**Drosophila melanogaster cno Canoe, isoform E [Q9VN82]**

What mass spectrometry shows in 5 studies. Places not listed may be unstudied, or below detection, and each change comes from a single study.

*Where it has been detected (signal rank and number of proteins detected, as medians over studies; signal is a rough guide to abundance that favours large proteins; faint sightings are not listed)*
  S2R+ cells — no. 1700 of 4200 (1 study)
  head — no. 2100 of 5800 (2 studies, 1900 to 2300)
  prepupa — no. 3700 of 6900 (1 study)
  larva — no. 3400 of 5000 (1 study)

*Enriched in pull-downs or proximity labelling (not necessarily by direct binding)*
  anti-GFP pull-downs from salivary glands of third instar Drosophila melanogaster larvae; MIM-Emerald pull-down vs yw control pull-down: 5.9× (n=4)